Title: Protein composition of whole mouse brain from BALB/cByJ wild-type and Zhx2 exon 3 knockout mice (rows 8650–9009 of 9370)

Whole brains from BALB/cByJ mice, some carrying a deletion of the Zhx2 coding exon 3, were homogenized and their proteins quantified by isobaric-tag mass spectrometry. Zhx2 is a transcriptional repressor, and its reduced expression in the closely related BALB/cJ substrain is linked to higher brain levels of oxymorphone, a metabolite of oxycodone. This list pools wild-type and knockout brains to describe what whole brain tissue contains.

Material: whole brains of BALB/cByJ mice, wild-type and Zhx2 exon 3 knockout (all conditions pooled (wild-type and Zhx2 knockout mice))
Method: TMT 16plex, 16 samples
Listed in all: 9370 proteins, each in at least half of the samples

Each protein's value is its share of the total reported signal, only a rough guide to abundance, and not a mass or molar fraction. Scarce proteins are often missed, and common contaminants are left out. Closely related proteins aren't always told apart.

Gene name,Protein,Abundance (ppm)
Rbm18,Probable RNA-binding protein 18,2.3
Med11,Mediator of RNA polymerase II transcription subunit 11,2.3
Mrpl34,Large ribosomal subunit protein bL34m,2.3
Emilin1,EMILIN-1,2.3
Cyp4v2,Cytochrome P450 4V2,2.3
Rex1bd,Required for excision 1-B domain-containing protein,2.3
Evc,EvC complex member EVC,2.3
Igfbp2,Insulin-like growth factor-binding protein 2,2.3
Cntn5,Contactin-5,2.3
Sidt2,SID1 transmembrane family member 2,2.3
Sgcz,Zeta-sarcoglycan,2.3
Ssna1,Microtubule nucleation factor SSNA1,2.3
Pdcd7,Programmed cell death protein 7,2.3
Ces1d,Carboxylesterase 1D,2.3
Med31,Mediator of RNA polymerase II transcription subunit 31,2.3
Ccdc86,Coiled-coil domain-containing protein 86,2.3
Mfsd8,Major facilitator superfamily domain-containing protein 8,2.3
Serinc5,Serine incorporator 5,2.3
Ino80,Chromatin-remodeling ATPase INO80,2.3
Nop9,Nucleolar protein 9,2.3
Ccdc137,Coiled-coil domain-containing protein 137,2.3
Jun,Transcription factor Jun,2.3
Erbb3,Receptor tyrosine-protein kinase erbB-3,2.3
B9d2,B9 domain-containing protein 2,2.3
Stard4,StAR-related lipid transfer protein 4,2.3
Filip1l,Filamin A-interacting protein 1-like,2.3
Ormdl1,ORM1-like protein 1,2.3
Bscl2,Seipin,2.3
Ceacam1,Cell adhesion molecule CEACAM1,2.2
Cilk1,Serine/threonine-protein kinase ICK,2.2
Bahcc1,BAH and coiled-coil domain-containing protein 1,2.2
Blzf1,Golgin-45,2.2
Ctdnep1,CTD nuclear envelope phosphatase 1,2.2
Ccdc40,Coiled-coil domain-containing protein 40,2.2
Pot1,Protection of telomeres protein 1,2.2
Dus1l,tRNA-dihydrouridine(16/17) synthase [NAD(P)(+)]-like,2.2
Adgre5,Adhesion G protein-coupled receptor E5,2.2
Rwdd2b,RWD domain-containing protein 2B,2.2
Cntrl,Centriolin,2.2
Cacng5,Voltage-dependent calcium channel gamma-5 subunit,2.2
Flvcr2,Choline/ethanolamine transporter FLVCR2,2.2
Nom1,Nucleolar MIF4G domain-containing protein 1,2.2
Trpc5,Short transient receptor potential channel 5,2.2
Usp38,Ubiquitin carboxyl-terminal hydrolase 38,2.2
Piga,Phosphatidylinositol N-acetylglucosaminyltransferase subunit A,2.2
Pigq,Phosphatidylinositol N-acetylglucosaminyltransferase subunit Q,2.2
Cox10,"Protoheme IX farnesyltransferase, mitochondrial",2.2
Ror2,Tyrosine-protein kinase transmembrane receptor ROR2,2.2
Zc3h8,Zinc finger CCCH domain-containing protein 8,2.2
Sbk1,Serine/threonine-protein kinase SBK1,2.2
Chst10,Carbohydrate sulfotransferase 10,2.2
Fkbp11,Peptidyl-prolyl cis-trans isomerase FKBP11,2.2
Polk,DNA polymerase kappa,2.2
Yipf5,Protein YIPF5,2.2
Sgpp1,Sphingosine-1-phosphate phosphatase 1,2.2
Atp8b2,Phospholipid-transporting ATPase ID,2.2
Znf827,Zinc finger protein 827,2.1
Bend4,BEN domain-containing protein 4,2.1
Clk3,Dual specificity protein kinase CLK3,2.1
Fez2,Fasciculation and elongation protein zeta-2,2.1
Mcrip2,MAPK regulated corepressor interacting protein 2,2.1
Abhd8,Protein ABHD8,2.1
Mlh1,DNA mismatch repair protein Mlh1,2.1
Pigx,"GPI alpha-1,4-mannosyltransferase I, stabilizing subunit",2.1
Arhgef3,Rho guanine nucleotide exchange factor 3,2.1
Spns2,Sphingosine-1-phosphate transporter SPNS2,2.1
Nmes1,Normal mucosa of esophagus-specific gene 1 protein,2.1
Med20,Mediator of RNA polymerase II transcription subunit 20,2.1
Robo4,Roundabout homolog 4,2.1
Peg10,Retrotransposon-derived protein PEG10,2.1
Slc24a3,Sodium/potassium/calcium exchanger 3,2.1
Bclaf3,BCLAF1 and THRAP3 family member 3,2.1
Scamp2,Secretory carrier-associated membrane protein 2,2.1
Samd9l,Sterile alpha motif domain-containing protein 9-like,2.1
Yif1a,Protein YIF1A,2.1
Tox,Thymocyte selection-associated high mobility group box protein TOX,2.1
Rpp14,Ribonuclease P protein subunit p14,2.1
Mcub,"Calcium uniporter regulatory subunit MCUb, mitochondrial",2.1
Nhej1,Non-homologous end-joining factor 1,2.1
St6gal2,"Beta-galactoside alpha-2,6-sialyltransferase 2",2.1
Runx1t1,Protein CBFA2T1,2.1
Adgrf5,Adhesion G protein-coupled receptor F5,2.1
Lrig2,Leucine-rich repeats and immunoglobulin-like domains protein 2,2.1
Ggcx,Vitamin K-dependent gamma-carboxylase,2.1
Paqr4,Progestin and adipoQ receptor family member 4,2.1
Rab11fip3,Rab11 family-interacting protein 3,2.1
Dgcr2,Integral membrane protein DGCR2/IDD,2.1
Yipf6,Protein YIPF6,2.1
Bloc1s6,Biogenesis of lysosome-related organelles complex 1 subunit 6,2.1
Neu2,Sialidase-2,2.1
Kmt2e,Inactive histone-lysine N-methyltransferase 2E,2.1
Cfap45,Cilia- and flagella-associated protein 45,2.1
Lrrc58,Leucine-rich repeat-containing protein 58,2.1
Polr1e,DNA-directed RNA polymerase I subunit RPA49,2.1
Nipa1,Magnesium transporter NIPA1,2.1
Zbtb3,Zinc finger and BTB domain-containing protein 3,2.1
Ip6k2,Inositol hexakisphosphate kinase 2,2.1
Notch3,Neurogenic locus notch homolog protein 3,2.1
Med12l,Mediator of RNA polymerase II transcription subunit 12-like protein,2.1
Znf414,Zinc finger protein 414,2.1
Paxip1,PAX-interacting protein 1,2.1
Cry1,Cryptochrome-1,2.1
Nap1l2,Nucleosome assembly protein 1-like 2,2.1
C1ql1,C1q-related factor,2.1
Csrnp3,Cysteine/serine-rich nuclear protein 3,2.1
Vstm2b,V-set and transmembrane domain-containing protein 2B,2.1
Usp21,Ubiquitin carboxyl-terminal hydrolase 21,2
Lats2,Serine/threonine-protein kinase LATS2,2
Parp9,Protein mono-ADP-ribosyltransferase PARP9,2
Taf10,Transcription initiation factor TFIID subunit 10,2
Fblim1,Filamin-binding LIM protein 1,2
Siglec1,Sialoadhesin,2
Ephx4,Epoxide hydrolase 4,2
Adat3,Probable inactive tRNA-specific adenosine deaminase-like protein 3,2
Vrk3,Serine/threonine-protein kinase VRK3,2
F13b,Coagulation factor XIII B chain,2
Fgd3,"FYVE, RhoGEF and PH domain-containing protein 3",2
Rnf139,E3 ubiquitin-protein ligase RNF139,2
Lrrc46,Leucine-rich repeat-containing protein 46,2
Mypop,"Myb-related transcription factor, partner of profilin",2
Ubn2,Ubinuclein-2,2
Cldn3,Claudin-3,2
Ptov1,Prostate tumor-overexpressed gene 1 protein homolog,2
Oaf,Out at first protein homolog,2
Kcnk1,Potassium channel subfamily K member 1,2
Fads3,Fatty acid desaturase 3,2
Fhdc1,FH2 domain-containing protein 1,2
Klhl8,Kelch-like protein 8,2
Atpsckmt,ATP synthase subunit C lysine N-methyltransferase,2
Parm1,Prostate androgen-regulated mucin-like protein 1 homolog,2
Ppdpf,Pancreatic progenitor cell differentiation and proliferation factor,2
Exosc3,Exosome complex component RRP40,2
Fiz1,Flt3-interacting zinc finger protein 1,2
Mn1,Transcriptional activator MN1,2
Tmeff2,Tomoregulin-2,2
Tmem120b,Transmembrane protein 120B,2
Cdk5rap1,Mitochondrial tRNA methylthiotransferase CDK5RAP1,2
Eya4,Protein phosphatase EYA4,2
Wbp1l,WW domain binding protein 1-like,2
Kctd7,BTB/POZ domain-containing protein KCTD7,2
Gpr52,G-protein coupled receptor 52,2
Drd1,D(1A) dopamine receptor,2
Anks3,Ankyrin repeat and SAM domain-containing protein 3,2
Smyd4,Protein-lysine N-methyltransferase SMYD4,2
Gpr153,Probable G-protein coupled receptor 153,2
Rpp38,Ribonuclease P protein subunit p38,2
Gtf2h4,General transcription factor IIH subunit 4,2
Plpp7,Inactive phospholipid phosphatase 7,1.9
Sec14l4,SEC14-like protein 4,1.9
Rcn3,Reticulocalbin-3,1.9
Slc29a3,Equilibrative nucleoside transporter 3,1.9
Slco3a1,Solute carrier organic anion transporter family member 3A1,1.9
Adgb,Androglobin,1.9
Tubg2,Tubulin gamma-2 chain,1.9
Nccrp1,F-box only protein 50,1.9
Lysmd3,LysM and putative peptidoglycan-binding domain-containing protein 3,1.9
Yju2b,Probable splicing factor YJU2B,1.9
Tlr3,Toll-like receptor 3,1.9
Tap1,Antigen peptide transporter 1,1.9
Hexim2,Protein HEXIM2,1.9
Recql,ATP-dependent DNA helicase Q1,1.9
Lmo4,LIM domain transcription factor LMO4,1.9
B1ARW8,Uncharacterized protein C1orf122 homolog,1.9
Znf354c,Zinc finger protein 354C,1.9
Mzt1,Mitotic-spindle organizing protein 1,1.9
Pagr1a,PAXIP1-associated glutamate-rich protein 1A,1.9
Cep63,Centrosomal protein of 63 kDa,1.9
Atp13a5,Probable cation-transporting ATPase 13A5,1.9
Glyatl3,Glycine-N-acyltransferase-like protein 3,1.9
Mageh1,Melanoma-associated antigen H1,1.9
Hmces,Abasic site processing protein HMCES,1.9
Tmem100,Transmembrane protein 100,1.9
Pcdha10,Protocadherin alpha-10,1.9
Pstpip2,Proline-serine-threonine phosphatase-interacting protein 2,1.9
Coprs,Coordinator of PRMT5 and differentiation stimulator,1.9
Fkrp,Ribitol 5-phosphate transferase FKRP,1.9
Mtcp1,Protein p13 MTCP-1,1.9
Ogfod3,2-oxoglutarate and iron-dependent oxygenase domain-containing protein 3,1.9
Rarres2,Retinoic acid receptor responder protein 2,1.9
Akain1,A-kinase anchor protein inhibitor 1,1.9
Cln8,Protein CLN8,1.9
Gpx7,Glutathione peroxidase 7,1.9
Zdhhc18,Palmitoyltransferase ZDHHC18,1.9
Irf2/Irf1,Interferon regulatory factor 2,1.9
Adra2a,Alpha-2A adrenergic receptor,1.9
Ly75,Lymphocyte antigen 75,1.9
Mau2,MAU2 chromatid cohesion factor homolog,1.9
Pygo1,Pygopus homolog 1,1.9
Nol12,Nucleolar protein 12,1.9
Ercc8,DNA excision repair protein ERCC-8,1.9
Peds1,Plasmanylethanolamine desaturase 1,1.9
Slc5a6,Sodium-dependent multivitamin transporter,1.9
Ercc6,DNA excision repair protein ERCC-6,1.9
Patz1,POZ (BTB) and AT hook-containing zinc finger 1,1.9
Sec22a,Vesicle-trafficking protein SEC22a,1.9
Znf608,Zinc finger protein 608,1.9
Psmb9,Proteasome subunit beta type-9,1.9
Tmem127,Transmembrane protein 127,1.8
Frmd6,FERM domain-containing protein 6,1.8
Wipf1,WAS/WASL-interacting protein family member 1,1.8
Sytl1,Synaptotagmin-like protein 1,1.8
Hmcn1,Hemicentin-1,1.8
Bud23,18S rRNA (guanine-N(7))-methyltransferase,1.8
Taf3,Transcription initiation factor TFIID subunit 3,1.8
Gh1,Somatotropin,1.8
Hps6,BLOC-2 complex member HPS6,1.8
Atp7b,Copper-transporting ATPase 2,1.8
Fosb,Protein FosB,1.8
Trmt10a,tRNA methyltransferase 10 homolog A,1.8
Grik1,"Glutamate receptor ionotropic, kainate 1",1.8
C1galt1,Glycoprotein-N-acetylgalactosamine 3-beta-galactosyltransferase 1,1.8
Abhd5,1-acylglycerol-3-phosphate O-acyltransferase ABHD5,1.8
Nadsyn1,Glutamine-dependent NAD(+) synthetase,1.8
Atp6v1g3,V-type proton ATPase subunit G 3,1.8
Yeats2,YEATS domain-containing protein 2,1.8
Pi16,Peptidase inhibitor 16,1.8
Eomes,Eomesodermin homolog,1.8
Znhit3,Zinc finger HIT domain-containing protein 3,1.8
Tnrc18,Trinucleotide repeat-containing gene 18 protein,1.8
Mt1,Metallothionein-1,1.8
Mea1,Male-enhanced antigen 1,1.8
Grpel2,"GrpE protein homolog 2, mitochondrial",1.8
Cux2,Homeobox protein cut-like 2,1.8
Bloc1s3,Biogenesis of lysosome-related organelles complex 1 subunit 3,1.8
Tpbgl,Trophoblast glycoprotein-like,1.8
Klhl17,Kelch-like protein 17,1.8
Klk1b9/Klk1b1,Kallikrein 1-related peptidase b9,1.8
Znf423,Zinc finger protein 423,1.8
Gtpbp2,GTP-binding protein 2,1.8
Dyrk1b,Dual specificity tyrosine-phosphorylation-regulated kinase 1B,1.8
Zc3h3,Zinc finger CCCH domain-containing protein 3,1.8
Trmt2b,tRNA (uracil-5-)-methyltransferase homolog B,1.7
Tep1,Telomerase protein component 1,1.7
Ercc5,DNA excision repair protein ERCC-5,1.7
Rnf24,RING finger protein 24,1.7
Lsm10,U7 snRNA-associated Sm-like protein LSm10,1.7
Coa8,Cytochrome c oxidase assembly factor 8,1.7
Cntnap5c,Contactin-associated protein like 5-3,1.7
Rad17,Cell cycle checkpoint protein RAD17,1.7
Bcor,BCL-6 corepressor,1.7
Foxred2,FAD-dependent oxidoreductase domain-containing protein 2,1.7
Mtf1,Metal regulatory transcription factor 1,1.7
Alox12,Polyunsaturated fatty acid lipoxygenase ALOX12,1.7
Mex3d,RNA-binding protein MEX3D,1.7
Slc39a3,Zinc transporter ZIP3,1.7
Ambp,Protein AMBP,1.7
Ldb2,LIM domain-binding protein 2,1.7
Sp1,Transcription factor Sp1,1.7
Znf185,Zinc finger protein 185,1.7
Znf276,Zinc finger protein 276,1.7
Tap2,Antigen peptide transporter 2,1.7
Tll1,Tolloid-like protein 1,1.7
Fbln2,Fibulin-2,1.7
Stat5a,Signal transducer and activator of transcription 5A,1.7
Ptchd4,Patched domain-containing protein 4,1.7
Tctn3,Tectonic-3,1.7
Herpud1,Homocysteine-responsive endoplasmic reticulum-resident ubiquitin-like domain member 1 protein,1.7
Kiaa2013,Uncharacterized protein KIAA2013,1.7
Rpp25l,Ribonuclease P protein subunit p25-like protein,1.6
Cep85l,Centrosomal protein of 85 kDa-like,1.6
Rbpms,RNA-binding protein with multiple splicing,1.6
Slfn5,Schlafen family member 5,1.6
Ss18,Protein SSXT,1.6
Fam184b,Protein FAM184B,1.6
Agrp,Agouti-related protein,1.6
Mpped1,Metallophosphoesterase domain-containing protein 1,1.6
Lcmt2,tRNA wybutosine-synthesizing protein 4,1.6
Rfc5,Replication factor C subunit 5,1.6
Tcf7l2,Transcription factor 7-like 2,1.6
Asb8,Ankyrin repeat and SOCS box protein 8,1.6
Mafg,Transcription factor MafG,1.6
Ash1l,Histone-lysine N-methyltransferase ASH1L,1.6
Pno1,RNA-binding protein PNO1,1.6
Pgcka1,PDCD10 and GCKIII kinases-associated protein 1,1.6
Fbf1,Fas-binding factor 1,1.6
Ecm1,Extracellular matrix protein 1,1.6
Spry4,Protein sprouty homolog 4,1.6
Bex4,Protein BEX4,1.6
Cep350,Centrosome-associated protein 350,1.6
C9,Complement component C9,1.6
Gjd2,Gap junction delta-2 protein,1.6
Tmc6,Transmembrane channel-like protein 6,1.6
Tepsin,AP-4 complex accessory subunit Tepsin,1.6
Tdg,G/T mismatch-specific thymine DNA glycosylase,1.6
Nedd9,Enhancer of filamentation 1,1.6
Snapc4,snRNA-activating protein complex subunit 4,1.6
Slx4ip,Protein SLX4IP,1.6
Cdk20,Cyclin-dependent kinase 20,1.6
Rnf150,RING finger protein 150,1.6
Nppc,C-type natriuretic peptide,1.6
Kctd9,BTB/POZ domain-containing protein KCTD9,1.6
Zbed3,Zinc finger BED domain-containing protein 3,1.6
Efna1,Ephrin-A1,1.6
Stxbp2,Syntaxin-binding protein 2,1.6
Tusc1,Tumor suppressor candidate gene 1 protein homolog,1.6
Ino80c,INO80 complex subunit C,1.6
Zcchc7,Zinc finger CCHC domain-containing protein 7,1.6
Riok2,Serine/threonine-protein kinase RIO2,1.5
Nrn1l,Neuritin-like protein,1.5
Sgce,Epsilon-sarcoglycan,1.5
Zap70,Tyrosine-protein kinase ZAP-70,1.5
Card9,Caspase recruitment domain-containing protein 9,1.5
Mllt10,Protein AF-10,1.5
Spa17,Sperm surface protein Sp17,1.5
Fli1,Friend leukemia integration 1 transcription factor,1.5
Rin2,Ras and Rab interactor 2,1.5
Maneal,"Glycoprotein endo-alpha-1,2-mannosidase-like protein",1.5
Tsen2,tRNA-splicing endonuclease subunit Sen2,1.5
Asic4,Acid-sensing ion channel 4,1.5
Taf9b,Transcription initiation factor TFIID subunit 9B,1.5
Ccdc28b,Coiled-coil domain-containing protein 28B,1.5
Phf10,PHD finger protein 10,1.5
Dyrk2,Dual specificity tyrosine-phosphorylation-regulated kinase 2,1.5
Sync,Syncoilin,1.5
Dnttip1,Deoxynucleotidyltransferase terminal-interacting protein 1,1.5
Q3U6N9,UPF0488 protein C8orf33 homolog,1.5
Kdm1b,Lysine-specific histone demethylase 1B,1.5
Htr1a,5-hydroxytryptamine receptor 1A,1.5
Skap2,Src kinase-associated phosphoprotein 2,1.5
Pinx1,PIN2/TERF1-interacting telomerase inhibitor 1,1.5
Klhl18,Kelch-like protein 18,1.5
Cyp2u1,Cytochrome P450 2U1,1.5
Frmd7,FERM domain-containing protein 7,1.5
Def6,Differentially expressed in FDCP 6,1.5
Trim41,E3 ubiquitin-protein ligase TRIM41,1.5
Cyp2d11/Cyp2d26/Cyp2d10,Cytochrome P450 2D11,1.5
Tmed3,Transmembrane emp24 domain-containing protein 3,1.5
Rnaseh1,Ribonuclease H1,1.5
Pex2,Peroxisome biogenesis factor 2,1.4
Pms2,Mismatch repair endonuclease PMS2,1.4
Cabp7,Calcium-binding protein 7,1.4
Rin3,Ras and Rab interactor 3,1.4
Adgra3,Adhesion G protein-coupled receptor A3,1.4
Hkdc1,Hexokinase HKDC1,1.4
Parp8,Protein mono-ADP-ribosyltransferase PARP8,1.4
Yaf2,YY1-associated factor 2,1.4
Mfhas1,Malignant fibrous histiocytoma-amplified sequence 1 homolog,1.4
Slc25a34,Solute carrier family 25 member 34,1.4
Rhbdd3,Rhomboid domain-containing protein 3,1.4
Axin2,Axin-2,1.4
Fam13b,Protein FAM13B,1.4
Klhl41,Kelch-like protein 41,1.4
Spindoc,Spindlin interactor and repressor of chromatin-binding protein,1.4
Hoxa5,Homeobox protein Hox-A5,1.4
Fndc3b,Fibronectin type III domain-containing protein 3B,1.4
Rad1,Cell cycle checkpoint protein RAD1,1.4
Zbtb43,Zinc finger and BTB domain-containing protein 43,1.4
Usp43,Ubiquitin carboxyl-terminal hydrolase 43,1.4
Anxa8,Annexin A8,1.4
Btbd10,BTB/POZ domain-containing protein 10,1.4
Mxi1,Max-interacting protein 1,1.4
Polr1f,DNA-directed RNA polymerase I subunit RPA43,1.4
Mex3c,RNA-binding E3 ubiquitin-protein ligase MEX3C,1.4
Kcnk4,Potassium channel subfamily K member 4,1.4
Slc38a9,Neutral amino acid transporter 9,1.4
Arhgap29,Rho GTPase-activating protein 29,1.4
Cbx7,Chromobox protein homolog 7,1.4
Zbtb4,Zinc finger and BTB domain-containing protein 4,1.4
Pbx3,Pre-B-cell leukemia transcription factor 3,1.4
Zfp292,Zinc finger protein 292,1.4